# Protein content of human JHOC5 ovarian cancer cells with doxycycline-controlled FDX2 [1-297 of 8631]

JHOC5 is a human ovarian clear cell carcinoma line. FDX2 is the mitochondrial ferredoxin that supplies electrons to the core iron-sulfur cluster assembly complex, so it is needed to build the Fe-S cofactors of respiratory chain, TCA cycle and DNA replication and repair enzymes. In these cells the endogenous FDX2 gene was knocked out while an HA-tagged, edit-resistant FDX2 was expressed from a doxycycline-inducible promoter, so removing doxycycline depletes FDX2. This list pools cells kept on doxycycline with cells harvested 5 or 6 days after its withdrawal.

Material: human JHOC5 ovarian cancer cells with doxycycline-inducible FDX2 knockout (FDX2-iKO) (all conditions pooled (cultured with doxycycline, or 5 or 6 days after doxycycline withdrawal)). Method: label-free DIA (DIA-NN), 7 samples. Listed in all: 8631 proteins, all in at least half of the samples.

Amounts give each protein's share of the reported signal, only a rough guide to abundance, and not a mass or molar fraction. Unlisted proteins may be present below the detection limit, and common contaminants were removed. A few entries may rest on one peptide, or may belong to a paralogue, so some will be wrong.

| Gene | Description | Abundance (%) |
| --- | --- | --- |
| H4C1 | Histone H4 | 3.8 |
| ACTG1 | Actin, cytoplasmic 2 | 3.2 |
| VIM | Vimentin | 2.7 |
| H2BC12/H2BC12L/H2BC5/… | Histone H2B type 1-K | 1.7 |
| GAPDH | Glyceraldehyde-3-phosphate dehydrogenase | 1.5 |
| YWHAZ | 14-3-3 protein zeta/delta | 1.1 |
| H1-4 | Histone H1.4 | 1 |
| HSP90AB1 | Heat shock protein HSP 90-beta | 0.84 |
| HNRNPA1 | Heterogeneous nuclear ribonucleoprotein A1 | 0.84 |
| TUBA1C | Tubulin alpha-1C chain | 0.76 |
| TUBB4B | Tubulin beta-4B chain | 0.69 |
| NPM1 | Nucleophosmin | 0.68 |
| KRT8 | Keratin, type II cytoskeletal 8 | 0.63 |
| HSPA5 | Endoplasmic reticulum chaperone BiP | 0.63 |
| HNRNPA2B1 | Heterogeneous nuclear ribonucleoproteins A2/B1 | 0.57 |
| PRDX1 | Peroxiredoxin-1 | 0.56 |
| KRT18 | Keratin, type I cytoskeletal 18 | 0.52 |
| HSPA8 | Heat shock cognate 71 kDa protein | 0.51 |
| SLC25A5 | ADP/ATP translocase 2 | 0.48 |
| SLC25A3 | Solute carrier family 25 member 3 | 0.46 |
| ENO1 | Alpha-enolase | 0.46 |
| EEF1G | Elongation factor 1-gamma | 0.44 |
| PKM | Pyruvate kinase PKM | 0.41 |
| MYL12B/MYL12A | Myosin regulatory light chain 12B | 0.41 |
| PFN1 | Profilin-1 | 0.33 |
| LDHB | L-lactate dehydrogenase B chain | 0.33 |
| RPL23A | Large ribosomal subunit protein uL23 | 0.33 |
| HNRNPC | Heterogeneous nuclear ribonucleoproteins C1/C2 | 0.31 |
| HSP90B1 | Endoplasmin | 0.29 |
| H2BC11/H2BC17/H2BC3/… | Histone H2B type 1-J | 0.29 |
| LMNA | Prelamin-A/C | 0.29 |
| ALDOA | Fructose-bisphosphate aldolase A | 0.29 |
| PPIA | Peptidyl-prolyl cis-trans isomerase A | 0.28 |
| ANXA2 | Annexin A2 | 0.28 |
| SLC3A2 | Amino acid transporter heavy chain SLC3A2 | 0.28 |
| RPS6 | Small ribosomal subunit protein eS6 | 0.27 |
| H2AC4/H2AC11/H2AC7/… | Histone H2A type 1-B/E | 0.27 |
| H3-7 | Histone H3-7 | 0.27 |
| RTN4 | Reticulon-4 | 0.27 |
| RPS14 | Small ribosomal subunit protein uS11 | 0.27 |
| TXN | Thioredoxin | 0.26 |
| ATP5F1B | ATP synthase F(1) complex subunit beta, mitochondrial | 0.25 |
| HNRNPU | Heterogeneous nuclear ribonucleoprotein U | 0.25 |
| RPS27A | Ubiquitin-ribosomal protein eS31 fusion protein | 0.24 |
| AHNAK | Neuroblast differentiation-associated protein AHNAK | 0.24 |
| RPS8 | Small ribosomal subunit protein eS8 | 0.23 |
| PHB1 | Prohibitin 1 | 0.22 |
| RPS10 | Small ribosomal subunit protein eS10 | 0.22 |
| FLNA | Filamin-A | 0.22 |
| RPS13 | Small ribosomal subunit protein uS15 | 0.21 |
| TUBB | Tubulin beta chain | 0.2 |
| FUS | RNA-binding protein FUS | 0.2 |
| PHB2 | Prohibitin-2 | 0.2 |
| HNRNPK | Heterogeneous nuclear ribonucleoprotein K | 0.2 |
| EEF2 | Elongation factor 2 | 0.19 |
| HSPD1 | 60 kDa heat shock protein, mitochondrial | 0.19 |
| RPS18 | Small ribosomal subunit protein uS13 | 0.19 |
| VDAC1 | Non-selective voltage-gated ion channel VDAC1 | 0.19 |
| HM13 | Signal peptide peptidase | 0.19 |
| RPL30 | Large ribosomal subunit protein eL30 | 0.19 |
| GSTP1 | Glutathione S-transferase P | 0.19 |
| TAGLN2 | Transgelin-2 | 0.19 |
| MDH2 | Malate dehydrogenase, mitochondrial | 0.19 |
| MYL6 | Myosin light polypeptide 6 | 0.19 |
| HSPE1 | 10 kDa heat shock protein, mitochondrial | 0.18 |
| EEF1A1P5 | Putative elongation factor 1-alpha-like 3 | 0.18 |
| LGALS1 | Galectin-1 | 0.18 |
| CFL1 | Cofilin-1 | 0.18 |
| FLNB | Filamin-B | 0.18 |
| C1QBP | Complement component 1 Q subcomponent-binding protein, mitochondrial | 0.18 |
| PGK1 | Phosphoglycerate kinase 1 | 0.18 |
| RPLP2 | Large ribosomal subunit protein P2 | 0.18 |
| RPL14 | Large ribosomal subunit protein eL14 | 0.18 |
| YWHAE | 14-3-3 protein epsilon | 0.17 |
| ATP5F1A | ATP synthase F(1) complex subunit alpha, mitochondrial | 0.17 |
| RPS3 | Small ribosomal subunit protein uS3 | 0.17 |
| MYH9 | Myosin-9 | 0.17 |
| NCL | Nucleolin | 0.17 |
| HSP90AA1 | Heat shock protein HSP 90-alpha | 0.17 |
| SEC63 | Translocation protein SEC63 homolog | 0.17 |
| SNRPE | Small nuclear ribonucleoprotein E | 0.17 |
| MSN | Moesin | 0.17 |
| RPS15A | Small ribosomal subunit protein uS8 | 0.16 |
| HSPA9 | Stress-70 protein, mitochondrial | 0.16 |
| CCT8 | T-complex protein 1 subunit theta | 0.16 |
| CALR | Calreticulin | 0.16 |
| CALM1/CALM2/CALM3 | Calmodulin-1 | 0.16 |
| LRRC59 | Leucine-rich repeat-containing protein 59 | 0.15 |
| EIF4A1 | Eukaryotic initiation factor 4A-I | 0.15 |
| RPL7 | Large ribosomal subunit protein uL30 | 0.15 |
| RPLP0 | Large ribosomal subunit protein uL10 | 0.15 |
| RPL6 | Large ribosomal subunit protein eL6 | 0.15 |
| HNRNPA3 | Heterogeneous nuclear ribonucleoprotein A3 | 0.15 |
| ACTN4 | Alpha-actinin-4 | 0.15 |
| LDHA | L-lactate dehydrogenase A chain | 0.15 |
| RPSA | Small ribosomal subunit protein uS2 | 0.15 |
| SFPQ | Splicing factor, proline- and glutamine-rich | 0.15 |
| EEF1D | Elongation factor 1-delta | 0.15 |
| HNRNPM | Heterogeneous nuclear ribonucleoprotein M | 0.15 |
| RPS3A | Small ribosomal subunit protein eS1 | 0.14 |
| RPL10A | Large ribosomal subunit protein uL1 | 0.14 |
| AHCY | Adenosylhomocysteinase | 0.14 |
| RAB1B | Ras-related protein Rab-1B | 0.14 |
| RPL4 | Large ribosomal subunit protein uL4 | 0.14 |
| DDX17 | Probable ATP-dependent RNA helicase DDX17 | 0.14 |
| RPS7 | Small ribosomal subunit protein eS7 | 0.14 |
| TPM1 | Tropomyosin alpha-1 chain | 0.14 |
| PCBP2 | Poly(rC)-binding protein 2 | 0.14 |
| PDIA3 | Protein disulfide-isomerase A3 | 0.14 |
| RPS16 | Small ribosomal subunit protein uS9 | 0.13 |
| RPS28 | Small ribosomal subunit protein eS28 | 0.13 |
| DDX3X | ATP-dependent RNA helicase DDX3X | 0.13 |
| RPL27A | Large ribosomal subunit protein uL15 | 0.13 |
| RACK1 | Small ribosomal subunit protein RACK1 | 0.13 |
| PABPC1 | Polyadenylate-binding protein 1 | 0.13 |
| RAN | GTP-binding nuclear protein Ran | 0.13 |
| HNRNPH1 | Heterogeneous nuclear ribonucleoprotein H | 0.12 |
| FAU | Ubiquitin-like FUBI-ribosomal protein eS30 fusion protein | 0.12 |
| H2AZ1/H2AZ2 | Histone H2A.Z | 0.12 |
| RAB7A | Ras-related protein Rab-7a | 0.12 |
| TUBB6 | Tubulin beta-6 chain | 0.12 |
| S100A11 | Protein S100-A11 | 0.12 |
| TKT | Transketolase | 0.12 |
| PRDX3 | Thioredoxin-dependent peroxide reductase, mitochondrial | 0.12 |
| XRCC6 | X-ray repair cross-complementing protein 6 | 0.12 |
| TXNRD1 | Thioredoxin reductase 1, cytoplasmic | 0.12 |
| HSPA1A/HSPA1B | Heat shock 70 kDa protein 1A | 0.12 |
| EIF5A | Eukaryotic translation initiation factor 5A-1 | 0.12 |
| ILF2 | Interleukin enhancer-binding factor 2 | 0.12 |
| NCEH1 | Neutral cholesterol ester hydrolase 1 | 0.12 |
| RPL24 | Large ribosomal subunit protein eL24 | 0.11 |
| DDX39B | Spliceosome RNA helicase DDX39B | 0.11 |
| TPI1 | Triosephosphate isomerase | 0.11 |
| RPL26 | Large ribosomal subunit protein uL24 | 0.11 |
| SFN | 14-3-3 protein sigma | 0.11 |
| RPS25 | Small ribosomal subunit protein eS25 | 0.11 |
| RPL23 | Large ribosomal subunit protein uL14 | 0.11 |
| RPS11 | Small ribosomal subunit protein uS17 | 0.11 |
| CD44 | CD44 antigen | 0.11 |
| CS | Citrate synthase, mitochondrial | 0.11 |
| AKR1A1 | Aldo-keto reductase family 1 member A1 | 0.11 |
| P4HB | Protein disulfide-isomerase | 0.11 |
| LCP1 | Plastin-2 | 0.11 |
| KHDRBS1 | KH domain-containing, RNA-binding, signal transduction-associated protein 1 | 0.11 |
| YWHAB | 14-3-3 protein beta/alpha | 0.11 |
| PPIB | Peptidyl-prolyl cis-trans isomerase B | 0.11 |
| RPS9 | Small ribosomal subunit protein uS4 | 0.11 |
| RPL38 | Large ribosomal subunit protein eL38 | 0.11 |
| RPL7A | Large ribosomal subunit protein eL8 | 0.11 |
| FBL | rRNA 2'-O-methyltransferase fibrillarin | 0.1 |
| MGST1 | Microsomal glutathione S-transferase 1 | 0.1 |
| SLC2A1 | Solute carrier family 2, facilitated glucose transporter member 1 | 0.1 |
| SAR1A | Small COPII coat GTPase SAR1A | 0.1 |
| NONO | Non-POU domain-containing octamer-binding protein | 0.1 |
| CDH2 | Cadherin-2 | 0.1 |
| HNRNPAB | Heterogeneous nuclear ribonucleoprotein A/B | 0.1 |
| ATP5PO | ATP synthase peripheral stalk subunit OSCP, mitochondrial | 0.099 |
| RPL17 | Large ribosomal subunit protein uL22 | 0.098 |
| ATP5MF | ATP synthase F(0) complex subunit f, mitochondrial | 0.097 |
| RPL22 | Large ribosomal subunit protein eL22 | 0.097 |
| ARF1 | ADP-ribosylation factor 1 | 0.096 |
| SRSF6 | Serine/arginine-rich splicing factor 6 | 0.095 |
| XRCC5 | X-ray repair cross-complementing protein 5 | 0.095 |
| SET | Protein SET | 0.095 |
| GSTO1 | Glutathione S-transferase omega-1 | 0.092 |
| AKR1B1 | Aldo-keto reductase family 1 member B1 | 0.092 |
| RPL13A | Large ribosomal subunit protein uL13 | 0.091 |
| G6PD | Glucose-6-phosphate 1-dehydrogenase | 0.091 |
| SLC25A4 | ADP/ATP translocase 1 | 0.09 |
| SLC4A10 | Sodium-driven chloride bicarbonate exchanger | 0.09 |
| RPS12 | Small ribosomal subunit protein eS12 | 0.09 |
| PCBP1 | Poly(rC)-binding protein 1 | 0.09 |
| RPL12 | Large ribosomal subunit protein uL11 | 0.09 |
| HMOX2 | Heme oxygenase 2 | 0.09 |
| STMN1 | Stathmin | 0.089 |
| DDX21 | Nucleolar RNA helicase 2 | 0.089 |
| NME2 | Nucleoside diphosphate kinase B | 0.089 |
| TUFM | Elongation factor Tu, mitochondrial | 0.089 |
| RAB5C | Ras-related protein Rab-5C | 0.088 |
| RPL21 | Large ribosomal subunit protein eL21 | 0.088 |
| CAP1 | Adenylyl cyclase-associated protein 1 | 0.088 |
| SSR1 | Translocon-associated protein subunit alpha | 0.088 |
| RHOA | Transforming protein RhoA | 0.087 |
| MACROH2A1 | Core histone macro-H2A.1 | 0.087 |
| ANXA1 | Annexin A1 | 0.086 |
| TPM3 | Tropomyosin alpha-3 chain | 0.086 |
| VDAC2 | Non-selective voltage-gated ion channel VDAC2 | 0.086 |
| ST13 | Hsc70-interacting protein | 0.085 |
| SHMT2 | Serine hydroxymethyltransferase, mitochondrial | 0.085 |
| RAB10 | Ras-related protein Rab-10 | 0.085 |
| RPL18 | Large ribosomal subunit protein eL18 | 0.085 |
| RPS24 | Small ribosomal subunit protein eS24 | 0.085 |
| NACA | Nascent polypeptide-associated complex subunit alpha, muscle-specific form | 0.085 |
| CD63 | CD63 antigen | 0.085 |
| HLA-C | HLA class I histocompatibility antigen, C alpha chain | 0.084 |
| VCP | Transitional endoplasmic reticulum ATPase | 0.083 |
| CLTC | Clathrin heavy chain 1 | 0.083 |
| GOT2 | Aspartate aminotransferase, mitochondrial | 0.083 |
| PDIA6 | Protein disulfide-isomerase A6 | 0.082 |
| HMGB1 | High mobility group protein B1 | 0.082 |
| EEF1B2 | Elongation factor 1-beta | 0.081 |
| CDC42 | Cell division control protein 42 homolog | 0.08 |
| ATP1A1 | Sodium/potassium-transporting ATPase subunit alpha-1 | 0.08 |
| RPL27 | Large ribosomal subunit protein eL27 | 0.079 |
| NAP1L1 | Nucleosome assembly protein 1-like 1 | 0.079 |
| PPIF | Peptidyl-prolyl cis-trans isomerase F, mitochondrial | 0.078 |
| TRIM28 | Transcription intermediary factor 1-beta | 0.078 |
| GANAB | Neutral alpha-glucosidase AB | 0.078 |
| GLS | Glutaminase kidney isoform, mitochondrial | 0.078 |
| FKBP1A | Peptidyl-prolyl cis-trans isomerase FKBP1A | 0.078 |
| RPS23 | Small ribosomal subunit protein uS12 | 0.077 |
| SNRPD3 | Small nuclear ribonucleoprotein Sm D3 | 0.077 |
| SSR4 | Translocon-associated protein subunit delta | 0.077 |
| HNRNPA0 | Heterogeneous nuclear ribonucleoprotein A0 | 0.077 |
| CALU | Calumenin | 0.076 |
| CANX | Calnexin | 0.076 |
| ANXA5 | Annexin A5 | 0.076 |
| EIF6 | Eukaryotic translation initiation factor 6 | 0.075 |
| ACTN1 | Alpha-actinin-1 | 0.075 |
| RPL35 | Large ribosomal subunit protein uL29 | 0.075 |
| FUBP1 | Far upstream element-binding protein 1 | 0.075 |
| DDOST | Dolichyl-diphosphooligosaccharide--protein glycosyltransferase 48 kDa subunit | 0.075 |
| ITGB1 | Integrin beta-1 | 0.074 |
| ANP32B | Acidic leucine-rich nuclear phosphoprotein 32 family member B | 0.073 |
| RPL18A | Large ribosomal subunit protein eL20 | 0.073 |
| PTBP1 | Polypyrimidine tract-binding protein 1 | 0.072 |
| UCHL1 | Ubiquitin carboxyl-terminal hydrolase isozyme L1 | 0.072 |
| PRKCI | Protein kinase C iota type | 0.072 |
| CLIC1 | Chloride intracellular channel protein 1 | 0.072 |
| SRSF1 | Serine/arginine-rich splicing factor 1 | 0.072 |
| ATP5F1C | ATP synthase F(1) complex subunit gamma, mitochondrial | 0.071 |
| RFX1 | MHC class II regulatory factor RFX1 | 0.071 |
| PARP1 | Poly [ADP-ribose] polymerase 1 | 0.071 |
| PRDX6 | Peroxiredoxin-6 | 0.07 |
| PTGES3 | Prostaglandin E synthase 3 | 0.07 |
| SRSF7 | Serine/arginine-rich splicing factor 7 | 0.069 |
| HNRNPD | Heterogeneous nuclear ribonucleoprotein D0 | 0.069 |
| RPN1 | Dolichyl-diphosphooligosaccharide--protein glycosyltransferase subunit 1 | 0.069 |
| SNRPGP15/SNRPG | Putative small nuclear ribonucleoprotein G-like protein 15 | 0.069 |
| HNRNPH3 | Heterogeneous nuclear ribonucleoprotein H3 | 0.069 |
| VAT1 | Synaptic vesicle membrane protein VAT-1 homolog | 0.068 |
| RAB14 | Ras-related protein Rab-14 | 0.068 |
| FN1 | Fibronectin | 0.067 |
| COX4I1 | Cytochrome c oxidase subunit 4 isoform 1, mitochondrial | 0.067 |
| DHX9 | ATP-dependent RNA helicase A | 0.067 |
| RPL13 | Large ribosomal subunit protein eL13 | 0.067 |
| SNRPD2 | Small nuclear ribonucleoprotein Sm D2 | 0.067 |
| PRDX5 | Peroxiredoxin-5, mitochondrial | 0.067 |
| GPI | Glucose-6-phosphate isomerase | 0.067 |
| RALY | RNA-binding protein Raly | 0.067 |
| RPS21 | Small ribosomal subunit protein eS21 | 0.066 |
| EWSR1 | RNA-binding protein EWS | 0.066 |
| TMED10 | Transmembrane emp24 domain-containing protein 10 | 0.066 |
| SERBP1 | SERPINE1 mRNA-binding protein 1 | 0.065 |
| RPS19 | Small ribosomal subunit protein eS19 | 0.065 |
| CTTN | Src substrate cortactin | 0.065 |
| PLEC | Plectin | 0.064 |
| RPS17 | Small ribosomal subunit protein eS17 | 0.064 |
| RPS2 | Small ribosomal subunit protein uS5 | 0.064 |
| LAMP1 | Lysosome-associated membrane glycoprotein 1 | 0.064 |
| MYADM | Myeloid-associated differentiation marker | 0.064 |
| DDX5 | Probable ATP-dependent RNA helicase DDX5 | 0.064 |
| CCT2 | T-complex protein 1 subunit beta | 0.064 |
| U2AF2 | Splicing factor U2AF 65 kDa subunit | 0.064 |
| RBMX | RNA-binding motif protein, X chromosome | 0.064 |
| MTHFD1 | C-1-tetrahydrofolate synthase, cytoplasmic | 0.063 |
| RAB11A | Ras-related protein Rab-11A | 0.063 |
| SLC25A24 | Mitochondrial adenyl nucleotide antiporter SLC25A24 | 0.063 |
| ECI1 | Enoyl-CoA delta isomerase 1, mitochondrial | 0.062 |
| CTSB | Cathepsin B | 0.062 |
| SEC61B | Protein transport protein Sec61 subunit beta | 0.062 |
| HDGF | Hepatoma-derived growth factor | 0.061 |
| RPL8 | Large ribosomal subunit protein uL2 | 0.061 |
| HNRNPF | Heterogeneous nuclear ribonucleoprotein F | 0.061 |
| ILF3 | Interleukin enhancer-binding factor 3 | 0.06 |
| DSTN | Destrin | 0.06 |
| PSAP | Prosaposin | 0.06 |
| IMPDH2 | Inosine-5'-monophosphate dehydrogenase 2 | 0.059 |
| RPL5 | Large ribosomal subunit protein uL18 | 0.059 |
| CKAP4 | Cytoskeleton-associated protein 4 | 0.059 |
| CCT4 | T-complex protein 1 subunit delta | 0.059 |
| TFRC | Transferrin receptor protein 1 | 0.059 |
| RPL36A/RPL36AL | Large ribosomal subunit protein eL42 | 0.058 |
| AHNAK2 | Protein AHNAK2 | 0.058 |
| TCP1 | T-complex protein 1 subunit alpha | 0.058 |
| PRDX2 | Peroxiredoxin-2 | 0.058 |
| APEX1 | DNA repair nuclease/redox regulator APEX1 | 0.057 |
| EIF1 | Eukaryotic translation initiation factor 1 | 0.057 |
| SEC22B | Vesicle-trafficking protein SEC22b | 0.057 |
| SOD2 | Superoxide dismutase [Mn], mitochondrial | 0.057 |
| CCT5 | T-complex protein 1 subunit epsilon | 0.057 |
| LMNB1 | Lamin-B1 | 0.056 |
| MACROH2A2 | Core histone macro-H2A.2 | 0.056 |
| PRKCSH | Glucosidase 2 subunit beta | 0.056 |
| EPRS1 | Bifunctional glutamate/proline--tRNA ligase | 0.056 |
| CAPZA1 | F-actin-capping protein subunit alpha-1 | 0.056 |
| CCT3 | T-complex protein 1 subunit gamma | 0.055 |

Histones, cytoplasmic actin, vimentin, GAPDH, 14-3-3 zeta, HSP90 and hnRNPs lead the ranking, with ribosomal proteins close behind, as expected for a cultured cell line. The values are each protein's share of the total signal, not absolute amounts. Keratins 8 and 18 alongside vimentin reflect a simple-epithelial carcinoma that also expresses a mesenchymal intermediate filament. Because the pool includes FDX2-depleted cells, levels of Fe-S proteins here partly reflect their loss after doxycycline withdrawal.